LAS1, Protein LAS1 in Saccharomyces cerevisiae

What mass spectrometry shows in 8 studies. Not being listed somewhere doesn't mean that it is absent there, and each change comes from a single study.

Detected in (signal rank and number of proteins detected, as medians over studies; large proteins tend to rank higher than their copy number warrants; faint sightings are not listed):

  cultured cells; no. 2300 of 3800 (4 studies, 1900 to 2700)

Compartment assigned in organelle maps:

  nucleus; yeast cells

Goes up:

  Saccharomyces cerevisiae cells | 2 h recovery vs YPE growth, wild type | 1.7× (n=3)

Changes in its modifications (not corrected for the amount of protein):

  S444 phosphorylation (P36146): Saccharomyces cerevisiae wild-type cells grown in synthetic dextrose complete medium | nitrogen starvation vs exponential growth, wild type | 1.6× higher (n=6)
  S444 phosphorylation (P36146): Saccharomyces cerevisiae BY4741 cells | starvation vs exponential growth | 2.3× lower (n=2)